# Znf280c (Zinc finger protein 280C), Mus musculus

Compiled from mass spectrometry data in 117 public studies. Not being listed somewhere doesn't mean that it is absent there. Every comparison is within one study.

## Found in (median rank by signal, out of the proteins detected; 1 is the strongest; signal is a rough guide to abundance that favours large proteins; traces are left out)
- MH22a cells: no. 1500 of 6300 (1 study)
- retinal progenitor cells: no. 1500 of 4700 (1 study)
- B cells: no. 2000 of 7500 (1 study)
- blood progenitor cells: no. 2200 of 8300 (1 study)
- E0771 cells: no. 1900 of 6000 (1 study)
- Pfa1 cells: no. 1600 of 4100 (1 study)
- lymph node T cells: no. 2300 of 7000 (1 study)
- pluripotent stem cells: no. 2400 of 7000 (1 study)
- Th17 cells: no. 2300 of 6000 (1 study)
- ML-1 cells: no. 2500 of 7000 (1 study)
- LLC cells: no. 2200 of 5500 (1 study)
- lung adenocarcinoma cells: no. 2400 of 5500 (1 study)
- head: no. 2500 of 5800 (1 study)
- hepatoma cells: no. 3100 of 8600 (1 study)
- NIH-3T3 cells: no. 2700 of 6200 (2 studies, 890 to 4600)
- embryonic stem cells: no. 2500 of 4900 (14 studies, middle half 2100 to 3400)
- naive CD4+ T cells: no. 2400 of 4500 (1 study)
- LM3 cells: no. 2900 of 5800 (1 study)
- embryo: no. 2900 of 5700 (1 study)
- immortalized bone marrow-derived macrophages: no. 3000 of 5700 (2 studies, 1700 to 4300)
- mIMCD-3 cells: no. 2700 of 4700 (1 study)
- primary myoblasts: no. 2600 of 4100 (1 study)
- Neuro-2a cells: no. 3500 of 7200 (2 studies, 3000 to 4000)
- Th2 cells: no. 3500 of 7200 (2 studies, 3000 to 4100)
- T cells: no. 3500 of 6800 (2 studies, 2800 to 4200)
- Ba/F3 cells: no. 3100 of 5300 (2 studies, 2800 to 3400)
- GT1-7 cells: no. 2800 of 4200 (1 study)
- astrocytes: no. 3500 of 6200 (1 study)
- BV-2 cells: no. 3500 of 6200 (3 studies, 3400 to 5000)
- microglia: no. 3100 of 4700 (2 studies, 1600 to 4500)
- gastruloids: no. 3200 of 5000 (1 study)
- cerebellum: no. 3500 of 6000 (1 study)
- kidney: no. 3900 of 6800 (1 study)
- J774A.1 cells: no. 3700 of 5900 (1 study)
- fibroblasts: no. 3900 of 6400 (2 studies, 2700 to 5100)
- IMG microglial cells: no. 4300 of 7700 (2 studies, 4000 to 4700)
- mast cells: no. 4100 of 6600 (1 study)
- CD4+ T cells: no. 4300 of 7200 (4 studies, 3900 to 4600)
- CD8+ T cells: no. 4200 of 6800 (8 studies, middle half 3900 to 4300)
- anterior presomitic mesoderm: no. 4400 of 7500 (1 study)
- small cell lung cancer cells: no. 3900 of 5700 (1 study)
- Hepa 1-6 cells: no. 4500 of 7800 (1 study)
- cortical neurons: no. 3800 of 5500 (3 studies, 3500 to 5100)
- NSC-34 cells: no. 4100 of 6300 (1 study)
- thymus: no. 4600 of 7900 (2 studies)
- hematopoietic progenitor cells: no. 4200 of 6600 (1 study)
- embryonic fibroblasts: no. 4300 of 6700 (8 studies, middle half 4000 to 4400)
- glomerulus: no. 4700 of 7400 (2 studies, 4300 to 5100)
- N9 microglia: no. 4400 of 6300 (1 study)
- B16-F10 cells: no. 4800 of 7400 (1 study)
- somites: no. 4800 of 7500 (1 study)
- colon epithelial cells: no. 4900 of 7700 (1 study)
- activated B cells: no. 4900 of 7800 (2 studies, 4500 to 5300)
- muscle stem cells: no. 4600 of 6900 (1 study)
- kidney glomerulus: no. 5300 of 8800 (1 study)
- posterior presomitic mesoderm: no. 5100 of 7400 (1 study)
- ovary: no. 5500 of 7900 (1 study)
- glomeruli: no. 6200 of 9700 (1 study)
- brain: no. 6900 of 9900 (1 study)

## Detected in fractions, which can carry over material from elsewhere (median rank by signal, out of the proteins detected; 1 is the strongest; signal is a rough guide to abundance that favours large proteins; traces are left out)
- embryonic stem cells, chromatin: no. 590 of 4200 (3 studies, 570 to 630)
- pluripotent stem cells, chromatin: no. 820 of 5600 (1 study)
- embryonic stem cells, mitotic chromosomes: no. 890 of 3100 (1 study)
- embryonic stem cells, nucleus: no. 1600 of 6700 (1 study)

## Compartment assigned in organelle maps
- nucleus, including nuclear pore complex: cortical neurons
- nuclear chromatin: E14TG2a cells
- chromatin: E14TG2a cells

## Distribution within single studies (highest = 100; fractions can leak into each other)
- fractions of neural stem cells: nucleus 100, whole 4

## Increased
- activated vs naive, in primary B cells from mouse lymph nodes: 1.5x (n=3)
- CYLD-deficient vs wild-type, day 4 of reprogramming, in mouse embryonic fibroblasts and early iPSC colonies during reprogramming with Yamanaka factors: 2.2x (n=3)
- 72 h of epiblast-like cell induction vs untreated, in mouse embryonic stem cells (E14TG2a) differentiated towards epiblast-like cells: 1.8x (n=4)
- epiblast-like cells (48 h differentiation) vs naive embryonic stem cells, both wild type, in epiblast-like cells differentiated for 48 h from mouse J1 embryonic stem cells vs naive mouse J1 embryonic stem cells cultured in 2i/LIF: 1.7x (n=3)
- 72 h vs 0 h, in mouse embryonic stem cell-derived gastruloids: 1.9x (n=3)
- 96 h vs 0 h, in mouse embryonic stem cell-derived gastruloids: 1.7x (n=3)
- 120 h vs 0 h, in mouse embryonic stem cell-derived gastruloids: 1.7x (n=3)
- 48 h vs 0 h, in mouse embryonic stem cell-derived gastruloids: 1.7x (n=3)
- Lrrc58 siRNA B vs scramble siRNA, in primary hepatocytes isolated from mouse liver, cultured: 1.6x (n=5)
- LPS (6 h) vs untreated, in immortalized mouse macrophages (wild type): 4.1x (n=3)
- LPS (24 h) vs untreated, in immortalized mouse macrophages (wild type): 2.8x (n=3)
- low arginine vs normal arginine medium, both with DMSO, in mouse MBEC4 brain microvascular endothelial cells: 1.6x (n=3)

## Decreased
- anti-CD40 (40 h) vs naive, in B cells purified from lymph nodes of adult C57BL/6 mice: 1.7x (n=3)
- C. rodentium-attached vs non-attached cells, wild-type infection at 6 dpi, in EpCAM+ colonic epithelial cells sorted from distal colon of C57BL/6 mice: 1.5x (n=3)
- 2iL to serum/LIF for 1 day vs 2iL, in mouse E14Tg2a embryonic stem cells: 1.9x (n=3)
- XO vs XX wild type, in female 1.8 XX mouse embryonic stem cells: 1.7x (n=6)
- IgE and IL-4 vs untreated, in cultured primary mouse mast cells: 1.6x (n=4)
- IL-4 and IL-33 vs untreated, in cultured primary mouse mast cells: 1.5x (n=4)
- IgE, IL-4 and IL-33 vs untreated, in cultured primary mouse mast cells: 1.8x (n=4)
- ERK inhibitor (24 h) vs DMSO, in primary myoblasts isolated from mouse gastrocnemius muscle and expanded in culture: quantified only in DMSO control (n=3)
- IFN-γ and LPS (24 h) vs untreated, in mouse RAW264.7 macrophage cell line: 3.9x (n=3, technical repeats)

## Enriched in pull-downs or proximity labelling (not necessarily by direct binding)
- HA-IKZF1 wild-type pull-down vs control cells pull-down, in anti-HA pull-downs from mouse B3 pre-B cells: 12x (n=3)
- flow-sorted mitotic chromosomes vs mitotic lysate pellet, in mitotic lysate pellet of metaphase-arrested mouse E14Tg2a embryonic stem cells: 4.2x (n=3)
- H3K9me3-targeted ProtA-Turbo vs IgG-targeted control, in Suv39h wild-type cells, in streptavidin pull-downs after antibody-targeted ProtA-Turbo biotinylation in mouse embryonic stem cells: 3.4x (n=2)
- full-length ZFP57-TurboID pull-down vs TurboID alone, in streptavidin pull-downs of biotinylated proteins from nuclei of mouse embryonic stem cells: 2.4x (n=4)
- MCM2-TurboID pull-down vs control, in streptavidin pull-downs of biotinylated proteins from S-phase synchronized mouse NIH3T3 cells: quantified only in MCM2 (n=2)
- POLE3-TurboID pull-down vs control, in streptavidin pull-downs of biotinylated proteins from S-phase synchronized mouse NIH3T3 cells: quantified only in POLE3 (n=2)

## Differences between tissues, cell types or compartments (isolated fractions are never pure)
- BFP-positive vs reporter-negative cells, in FACS-sorted cells from mouse embryonic stem cell-derived gastruloids: 1.5x lower (n=3)
- nucleus vs whole cell input, in mouse neural stem cells: 23x higher (n=4)

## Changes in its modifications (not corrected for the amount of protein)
- S108 phosphorylation (Q6P3Y5): EPO vs untreated, wild-type JAK2, in mouse Ba/F3 pro-B cells expressing JAK2: 2x higher (n=4)
- S108 phosphorylation (Q6P3Y5): ruxolitinib and EPO vs EPO alone, wild-type JAK2, in mouse Ba/F3 pro-B cells expressing JAK2: 2.9x lower (n=4)
- S127 phosphorylation (Q6P3Y5): etoposide (0.5 µM, 4 h) vs untreated, in mouse embryonic stem cells grown in SILAC medium: 2.1x higher (n=2)
- S127 phosphorylation (Q6P3Y5): high KCl (56 mM, 5 min) vs low KCl (5.6 mM, 5 min), in cultured hippocampal neurons from mouse embryos (DIV21): 2.3x higher (n=4)
- S528 phosphorylation (Q6P3Y5): ruxolitinib and EPO vs EPO alone, wild-type JAK2, in mouse Ba/F3 pro-B cells expressing JAK2: 1.6x higher (n=4)
- S528 phosphorylation (Q6P3Y5): quizartinib (24 h) vs untreated, in mouse Ba/F3 cells expressing FLT3-ITD with the insertion in the juxtamembrane domain: 2.9x higher (n=4)
- S528 phosphorylation (Q6P3Y5): quizartinib (24 h) vs untreated, in mouse Ba/F3 cells expressing FLT3-ITD with the insertion in the tyrosine kinase domain: 2.4x higher (n=4)
- S528 phosphorylation (Q6P3Y5): pilocarpine-induced status epilepticus vs mock treatment, both 4 h after, diazepam given to both, in hippocampus of adult male C57BL/6N mice: 1.5x lower (n=4)
- S570 phosphorylation (Q6P3Y5): HBSS starvation (1 h) vs fed DMEM, in ULK1-re-expressing cells, in ULK1/ULK2 double knockout mouse embryonic fibroblasts: 1.7x higher (n=5)
- S570 phosphorylation (Q6P3Y5): 72 h of epiblast-like cell induction vs untreated, in mouse embryonic stem cells (E14TG2a) differentiated towards epiblast-like cells: 1.9x higher (n=4)